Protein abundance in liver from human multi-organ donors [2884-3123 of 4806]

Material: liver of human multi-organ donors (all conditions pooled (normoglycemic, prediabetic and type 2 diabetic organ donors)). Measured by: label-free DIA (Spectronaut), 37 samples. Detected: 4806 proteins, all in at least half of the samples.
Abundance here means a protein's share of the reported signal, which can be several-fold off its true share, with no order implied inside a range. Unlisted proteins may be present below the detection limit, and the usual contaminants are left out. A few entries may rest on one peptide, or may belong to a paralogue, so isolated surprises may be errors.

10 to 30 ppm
{"gene": "ABCB7", "protein_name": "Iron-sulfur clusters transporter ABCB7, mitochondrial"}
{"gene": "ABI1", "protein_name": "Abl interactor 1"}
{"gene": "ACAD10", "protein_name": "Acyl-CoA dehydrogenase family member 10"}
{"gene": "ACIN1", "protein_name": "Apoptotic chromatin condensation inducer in the nucleus"}
{"gene": "ACOT12", "protein_name": "Acetyl-coenzyme A thioesterase"}
{"gene": "ACOT8", "protein_name": "Acyl-coenzyme A thioesterase 8"}
{"gene": "ADAR", "protein_name": "Double-stranded RNA-specific adenosine deaminase"}
{"gene": "ADSL", "protein_name": "Adenylosuccinate lyase"}
{"gene": "AGFG2", "protein_name": "Arf-GAP domain and FG repeat-containing protein 2"}
{"gene": "ALG1", "protein_name": "Chitobiosyldiphosphodolichol beta-mannosyltransferase"}
{"gene": "ANP32E", "protein_name": "Acidic leucine-rich nuclear phosphoprotein 32 family member E"}
{"gene": "AP3B1", "protein_name": "AP-3 complex subunit beta-1"}
{"gene": "APOA4", "protein_name": "Apolipoprotein A-IV"}
{"gene": "APPL1", "protein_name": "DCC-interacting protein 13-alpha"}
{"gene": "ARHGEF7", "protein_name": "Rho guanine nucleotide exchange factor 7"}
{"gene": "ATG3", "protein_name": "Ubiquitin-like-conjugating enzyme ATG3"}
{"gene": "BCAP29", "protein_name": "B-cell receptor-associated protein 29"}
{"gene": "BNIP1", "protein_name": "Vesicle transport protein SEC20"}
{"gene": "C4BPB", "protein_name": "C4b-binding protein beta chain"}
{"gene": "C8A", "protein_name": "Complement component C8 alpha chain"}
{"gene": "CAVIN3", "protein_name": "Caveolae-associated protein 3"}
{"gene": "CCAR1", "protein_name": "Cell division cycle and apoptosis regulator protein 1"}
{"gene": "CCDC51", "protein_name": "Mitochondrial potassium channel"}
{"gene": "CD276", "protein_name": "CD276 antigen"}
{"gene": "CD2AP", "protein_name": "CD2-associated protein"}
{"gene": "CD99L2", "protein_name": "CD99 antigen-like protein 2"}
{"gene": "CDC5L", "protein_name": "Cell division cycle 5-like protein"}
{"gene": "CHID1", "protein_name": "Chitinase domain-containing protein 1"}
{"gene": "CHLSN", "protein_name": "Protein cholesin"}
{"gene": "CHMP3", "protein_name": "Charged multivesicular body protein 3"}
{"gene": "CHMP6", "protein_name": "Charged multivesicular body protein 6"}
{"gene": "CHP1", "protein_name": "Calcineurin B homologous protein 1"}
{"gene": "CKB", "protein_name": "Creatine kinase B-type"}
{"gene": "CLCC1", "protein_name": "Chloride channel CLIC-like protein 1"}
{"gene": "CLIC2", "protein_name": "Chloride intracellular channel protein 2"}
{"gene": "CLPTM1L", "protein_name": "Lipid scramblase CLPTM1L"}
{"gene": "CNN1", "protein_name": "Calponin-1"}
{"gene": "COBL", "protein_name": "Protein cordon-bleu"}
{"gene": "COG3", "protein_name": "Conserved oligomeric Golgi complex subunit 3"}
{"gene": "COL11A1", "protein_name": "Collagen alpha-1(XI) chain"}
{"gene": "COL12A1", "protein_name": "Collagen alpha-1(XII) chain"}
{"gene": "COL5A1", "protein_name": "Collagen alpha-1(V) chain"}
{"gene": "COLGALT1", "protein_name": "Procollagen galactosyltransferase 1"}
{"gene": "COMMD2", "protein_name": "COMM domain-containing protein 2"}
{"gene": "CORO7", "protein_name": "Coronin-7"}
{"gene": "CPNE1", "protein_name": "Copine-1"}
{"gene": "CREB1", "protein_name": "Cyclic AMP-responsive element-binding protein 1"}
{"gene": "CRELD2", "protein_name": "Protein disulfide isomerase CRELD2"}
{"gene": "CSK", "protein_name": "Tyrosine-protein kinase CSK"}
{"gene": "CSNK1A1", "protein_name": "Casein kinase I isoform alpha"}
{"gene": "CSNK2A2", "protein_name": "Casein kinase II subunit alpha'"}
{"gene": "CSRP2", "protein_name": "Cysteine and glycine-rich protein 2"}
{"gene": "CST3", "protein_name": "Cystatin-C"}
{"gene": "CUL1", "protein_name": "Cullin-1"}
{"gene": "CUL3", "protein_name": "Cullin-3"}
{"gene": "CXADR", "protein_name": "Coxsackievirus and adenovirus receptor"}
{"gene": "CYP11B1", "protein_name": "Cytochrome P450 11B1, mitochondrial"}
{"gene": "CYP2B6", "protein_name": "Cytochrome P450 2B6"}
{"gene": "CYP4V2", "protein_name": "Cytochrome P450 4V2"}
{"gene": "DAP3", "protein_name": "Small ribosomal subunit protein mS29"}
{"gene": "DDX46", "protein_name": "Probable ATP-dependent RNA helicase DDX46"}
{"gene": "DENND10", "protein_name": "DENN domain-containing protein 10"}
{"gene": "DENR", "protein_name": "Density-regulated protein"}
{"gene": "DKC1", "protein_name": "H/ACA ribonucleoprotein complex subunit DKC1"}
{"gene": "DMAC1", "protein_name": "Distal membrane-arm assembly complex protein 1"}
{"gene": "DNAJC25", "protein_name": "DnaJ homolog subfamily C member 25"}
{"gene": "DPP9", "protein_name": "Dipeptidyl peptidase 9"}
{"gene": "E9PSI1", "protein_name": "Transmembrane 9 superfamily member"}
{"gene": "ECE1", "protein_name": "Endothelin-converting enzyme 1"}
{"gene": "EEA1", "protein_name": "Early endosome antigen 1"}
{"gene": "EGFR", "protein_name": "Epidermal growth factor receptor"}
{"gene": "EIF2B4", "protein_name": "Translation initiation factor eIF2B subunit delta"}
{"gene": "EIF2B5", "protein_name": "Translation initiation factor eIF2B subunit epsilon"}
{"gene": "ELMO1", "protein_name": "Engulfment and cell motility protein 1"}
{"gene": "EPB41L3", "protein_name": "Band 4.1-like protein 3"}
{"gene": "EPDR1", "protein_name": "Mammalian ependymin-related protein 1"}
{"gene": "ERC1", "protein_name": "ELKS/Rab6-interacting/CAST family member 1"}
{"gene": "EXOC3L4", "protein_name": "Exocyst complex component 3-like protein 4"}
{"gene": "EXOSC6", "protein_name": "Exosome complex component MTR3"}
{"gene": "FAF1", "protein_name": "FAS-associated factor 1"}
{"gene": "FCN2", "protein_name": "Ficolin-2"}
{"gene": "FHL2", "protein_name": "Four and a half LIM domains protein 2"}
{"gene": "FMOD", "protein_name": "Fibromodulin"}
{"gene": "FMR1", "protein_name": "Fragile X messenger ribonucleoprotein 1"}
{"gene": "FNTA", "protein_name": "Protein farnesyltransferase/geranylgeranyltransferase type-1 subunit alpha"}
{"gene": "GALK2", "protein_name": "N-acetylgalactosamine kinase"}
{"gene": "GGACT", "protein_name": "Gamma-glutamylaminecyclotransferase"}
{"gene": "GLS", "protein_name": "Glutaminase kidney isoform, mitochondrial"}
{"gene": "GLS2", "protein_name": "Glutaminase liver isoform, mitochondrial"}
{"gene": "GMPS", "protein_name": "GMP synthase [glutamine-hydrolyzing]"}
{"gene": "GNA13", "protein_name": "Guanine nucleotide-binding protein subunit alpha-13"}
{"gene": "GOSR2", "protein_name": "Isoform of O14653, Golgi SNAP receptor complex member 2"}
{"gene": "GPS1", "protein_name": "COP9 signalosome complex subunit 1"}
{"gene": "GSKIP", "protein_name": "GSK3B-interacting protein"}
{"gene": "HAX1", "protein_name": "HCLS1-associated protein X-1"}
{"gene": "HIP1R", "protein_name": "Huntingtin-interacting protein 1-related protein"}
{"gene": "HRG", "protein_name": "Histidine-rich glycoprotein"}
{"gene": "HS1BP3", "protein_name": "HCLS1-binding protein 3"}
{"gene": "IGFBP7", "protein_name": "Insulin-like growth factor-binding protein 7"}
{"gene": "IGKV4-1", "protein_name": "Immunoglobulin kappa variable 4-1"}
{"gene": "IGSF8", "protein_name": "Immunoglobulin superfamily member 8"}
{"gene": "INHBE", "protein_name": "Inhibin beta E chain"}
{"gene": "IPO4", "protein_name": "Importin-4"}
{"gene": "ITPK1", "protein_name": "Inositol-tetrakisphosphate 1-kinase"}
{"gene": "KDELR1", "protein_name": "ER lumen protein-retaining receptor 1"}
{"gene": "KLHL24", "protein_name": "Kelch-like protein 24"}
{"gene": "KYAT3", "protein_name": "Kynurenine--oxoglutarate transaminase 3"}
{"gene": "LAMTOR2", "protein_name": "Ragulator complex protein LAMTOR2"}
{"gene": "LIMS2", "protein_name": "LIM and senescent cell antigen-like-containing domain protein 2"}
{"gene": "LRBA", "protein_name": "Lipopolysaccharide-responsive and beige-like anchor protein"}
{"gene": "LSM4", "protein_name": "U6 snRNA-associated Sm-like protein LSm4"}
{"gene": "LSR", "protein_name": "Lipolysis-stimulated lipoprotein receptor"}
{"gene": "MAN1A2", "protein_name": "Mannosyl-oligosaccharide 1,2-alpha-mannosidase IB"}
{"gene": "MANBAL", "protein_name": "Protein MANBAL"}
{"gene": "MAP1LC3B2/MAP1LC3B", "protein_name": "Microtubule-associated protein 1 light chain 3 beta 2"}
{"gene": "MBNL1", "protein_name": "Muscleblind-like protein 1"}
{"gene": "METTL26", "protein_name": "Methyltransferase-like 26"}
{"gene": "MFAP4", "protein_name": "Microfibril-associated glycoprotein 4"}
{"gene": "MFN2", "protein_name": "Mitofusin-2"}
{"gene": "MMP24OS", "protein_name": "Protein MMP24OS"}
{"gene": "MPP1", "protein_name": "55 kDa erythrocyte membrane protein"}
{"gene": "MRPL39", "protein_name": "Large ribosomal subunit protein mL39"}
{"gene": "MRPL43", "protein_name": "Large ribosomal subunit protein mL43"}
{"gene": "MRPL53", "protein_name": "Large ribosomal subunit protein mL53"}
{"gene": "MRPL55", "protein_name": "Large ribosomal subunit protein mL55"}
{"gene": "MRPS17", "protein_name": "Small ribosomal subunit protein uS17m"}
{"gene": "MRPS18A", "protein_name": "Large ribosomal subunit protein mL66"}
{"gene": "MT-ND4", "protein_name": "NADH-ubiquinone oxidoreductase chain 4"}
{"gene": "MTSS2", "protein_name": "Protein MTSS 2"}
{"gene": "MYADM", "protein_name": "Myeloid-associated differentiation marker"}
{"gene": "MYO1D", "protein_name": "Unconventional myosin-Id"}
{"gene": "MYO1F", "protein_name": "Unconventional myosin-If"}
{"gene": "NAA15", "protein_name": "N-alpha-acetyltransferase 15, NatA auxiliary subunit"}
{"gene": "NCKAP1", "protein_name": "Nck-associated protein 1"}
{"gene": "NCOA2", "protein_name": "Isoform of Q15596, Nuclear receptor coactivator 2"}
{"gene": "NCSTN", "protein_name": "Nicastrin"}
{"gene": "NDUFA1", "protein_name": "NADH dehydrogenase [ubiquinone] 1 alpha subcomplex subunit 1"}
{"gene": "NDUFB7", "protein_name": "NADH dehydrogenase [ubiquinone] 1 beta subcomplex subunit 7"}
{"gene": "NGFR", "protein_name": "Tumor necrosis factor receptor superfamily member 16"}
{"gene": "NHLRC3", "protein_name": "NHL repeat-containing protein 3"}
{"gene": "NOP10", "protein_name": "H/ACA ribonucleoprotein complex subunit 3"}
{"gene": "NSUN2", "protein_name": "RNA cytosine C(5)-methyltransferase NSUN2"}
{"gene": "NUBP2", "protein_name": "Cytosolic Fe-S cluster assembly factor NUBP2"}
{"gene": "NUDT4", "protein_name": "Diphosphoinositol polyphosphate phosphohydrolase 2"}
{"gene": "NUDT8", "protein_name": "Mitochondrial coenzyme A diphosphatase NUDT8"}
{"gene": "NUMA1", "protein_name": "Nuclear mitotic apparatus protein 1"}
{"gene": "NXF1", "protein_name": "Nuclear RNA export factor 1"}
{"gene": "OCLN", "protein_name": "Occludin"}
{"gene": "OPA1", "protein_name": "Dynamin-like GTPase OPA1, mitochondrial"}
{"gene": "ORMDL1", "protein_name": "ORM1-like protein 1"}
{"gene": "OVCA2", "protein_name": "Esterase OVCA2"}
{"gene": "OXLD1", "protein_name": "Oxidoreductase-like domain-containing protein 1"}
{"gene": "PAFAH1B3", "protein_name": "Platelet-activating factor acetylhydrolase IB subunit alpha1"}
{"gene": "PDZD11", "protein_name": "PDZ domain-containing protein 11"}
{"gene": "PELO", "protein_name": "Protein pelota homolog"}
{"gene": "PFKFB1", "protein_name": "6-phosphofructo-2-kinase/fructose-2,6-bisphosphatase 1"}
{"gene": "PIK3AP1", "protein_name": "Phosphoinositide 3-kinase adapter protein 1"}
{"gene": "PLEKHA7", "protein_name": "Isoform of Q6IQ23, Pleckstrin homology domain-containing family A member 7"}
{"gene": "PLXNB2", "protein_name": "Plexin-B2"}
{"gene": "PPP2R5D", "protein_name": "Serine/threonine-protein phosphatase 2A 56 kDa regulatory subunit delta isoform"}
{"gene": "PPP6C", "protein_name": "Serine/threonine-protein phosphatase 6 catalytic subunit"}
{"gene": "PRCP", "protein_name": "Lysosomal Pro-X carboxypeptidase"}
{"gene": "PRKAR2B", "protein_name": "cAMP-dependent protein kinase type II-beta regulatory subunit"}
{"gene": "PROS1", "protein_name": "Vitamin K-dependent protein S"}
{"gene": "PRPF40A", "protein_name": "Pre-mRNA-processing factor 40 homolog A"}
{"gene": "PRTFDC1", "protein_name": "Phosphoribosyltransferase domain-containing protein 1"}
{"gene": "PYCR3", "protein_name": "Pyrroline-5-carboxylate reductase 3"}
{"gene": "QPCTL", "protein_name": "Glutaminyl-peptide cyclotransferase-like protein"}
{"gene": "RAB32", "protein_name": "Ras-related protein Rab-32"}
{"gene": "RAB35", "protein_name": "Ras-related protein Rab-35"}
{"gene": "RAB4A", "protein_name": "Ras-related protein Rab-4A"}
{"gene": "RAB8B", "protein_name": "Ras-related protein Rab-8B"}
{"gene": "RAE1", "protein_name": "mRNA export factor RAE1"}
{"gene": "RBM12", "protein_name": "RNA-binding protein 12"}
{"gene": "RBM17", "protein_name": "Splicing factor 45"}
{"gene": "RCN2", "protein_name": "Reticulocalbin-2"}
{"gene": "RDH13", "protein_name": "Retinol dehydrogenase 13"}
{"gene": "RENBP", "protein_name": "N-acylglucosamine 2-epimerase"}
{"gene": "RHEB", "protein_name": "GTP-binding protein Rheb"}
{"gene": "RMND1", "protein_name": "Required for meiotic nuclear division protein 1 homolog"}
{"gene": "RRP12", "protein_name": "RRP12-like protein"}
{"gene": "SCAMP3", "protein_name": "Secretory carrier-associated membrane protein 3"}
{"gene": "SDCBP", "protein_name": "Syntenin-1"}
{"gene": "SEC16B", "protein_name": "Protein transport protein Sec16B"}
{"gene": "SH3GL1", "protein_name": "Endophilin-A2"}
{"gene": "SH3GLB1", "protein_name": "Endophilin-B1"}
{"gene": "SHANK2", "protein_name": "SH3 and multiple ankyrin repeat domains protein 2"}
{"gene": "SHROOM1", "protein_name": "Protein Shroom1"}
{"gene": "SHTN1", "protein_name": "Shootin-1"}
{"gene": "SIPA1", "protein_name": "Signal-induced proliferation-associated protein 1"}
{"gene": "SIRPA", "protein_name": "Tyrosine-protein phosphatase non-receptor type substrate 1"}
{"gene": "SIRT2", "protein_name": "NAD-dependent protein deacetylase sirtuin-2"}
{"gene": "SLC25A24", "protein_name": "Mitochondrial adenyl nucleotide antiporter SLC25A24"}
{"gene": "SLC25A42", "protein_name": "Mitochondrial coenzyme A transporter SLC25A42"}
{"gene": "SLC39A11", "protein_name": "Zinc transporter ZIP11"}
{"gene": "SLC44A1", "protein_name": "Choline transporter-like protein 1"}
{"gene": "SMARCE1", "protein_name": "SWI/SNF-related matrix-associated actin-dependent regulator of chromatin subfamily E member 1"}
{"gene": "SMIM11", "protein_name": "Small integral membrane protein 11"}
{"gene": "SMS", "protein_name": "Spermine synthase"}
{"gene": "SMU1", "protein_name": "WD40 repeat-containing protein SMU1"}
{"gene": "SMURF1", "protein_name": "E3 ubiquitin-protein ligase SMURF1"}
{"gene": "SNF8", "protein_name": "Vacuolar-sorting protein SNF8"}
{"gene": "SNX9", "protein_name": "Sorting nexin-9"}
{"gene": "SPAG9", "protein_name": "C-Jun-amino-terminal kinase-interacting protein 4"}
{"gene": "SQLE", "protein_name": "Squalene monooxygenase"}
{"gene": "SRSF9", "protein_name": "Serine/arginine-rich splicing factor 9"}
{"gene": "STAB1", "protein_name": "Stabilin-1"}
{"gene": "STAT2", "protein_name": "Signal transducer and activator of transcription 2"}
{"gene": "SUGT1", "protein_name": "Protein SGT1 homolog"}
{"gene": "SUPT16H", "protein_name": "FACT complex subunit SPT16"}
{"gene": "SUPT5H", "protein_name": "Transcription elongation factor SPT5"}
{"gene": "SYNE2", "protein_name": "Nesprin-2"}
{"gene": "SYNPO", "protein_name": "Synaptopodin"}
{"gene": "SYVN1", "protein_name": "E3 ubiquitin-protein ligase synoviolin"}
{"gene": "TARS2", "protein_name": "Threonine--tRNA ligase, mitochondrial"}
{"gene": "TATDN1", "protein_name": "Deoxyribonuclease TATDN1"}
{"gene": "TBRG4", "protein_name": "FAST kinase domain-containing protein 4"}
{"gene": "TBXAS1", "protein_name": "Thromboxane-A synthase"}
{"gene": "TDRKH", "protein_name": "Tudor and KH domain-containing protein"}
{"gene": "TFR2", "protein_name": "Transferrin receptor protein 2"}
{"gene": "TMBIM1", "protein_name": "Protein lifeguard 3"}
{"gene": "TMEM14C", "protein_name": "Transmembrane protein 14C"}
{"gene": "TMEM179B", "protein_name": "Transmembrane protein 179B"}
{"gene": "TMEM245", "protein_name": "Transmembrane protein 245"}
{"gene": "TOR1A", "protein_name": "Torsin-1A"}
{"gene": "TPR", "protein_name": "Nucleoprotein TPR"}
{"gene": "TRIOBP", "protein_name": "TRIO and F-actin-binding protein"}
{"gene": "TRMT10C", "protein_name": "tRNA methyltransferase 10 homolog C"}
{"gene": "TTC1", "protein_name": "Tetratricopeptide repeat protein 1"}
{"gene": "UBE4A", "protein_name": "Ubiquitin conjugation factor E4 A"}
{"gene": "UFD1", "protein_name": "Ubiquitin recognition factor in ER-associated degradation protein 1"}
{"gene": "UTRN", "protein_name": "Utrophin"}
{"gene": "VAMP5", "protein_name": "Vesicle-associated membrane protein 5"}
{"gene": "VAT1L", "protein_name": "Synaptic vesicle membrane protein VAT-1 homolog-like"}
{"gene": "VAV2", "protein_name": "Guanine nucleotide exchange factor VAV2"}
{"gene": "VPS26B", "protein_name": "Vacuolar protein sorting-associated protein 26B"}
{"gene": "VPS4A", "protein_name": "Vacuolar protein sorting-associated protein 4A"}
{"gene": "VPS51", "protein_name": "Vacuolar protein sorting-associated protein 51 homolog"}
{"gene": "VTI1B", "protein_name": "Vesicle transport through interaction with t-SNAREs homolog 1B"}
{"gene": "YTHDF1", "protein_name": "YTH domain-containing family protein 1"}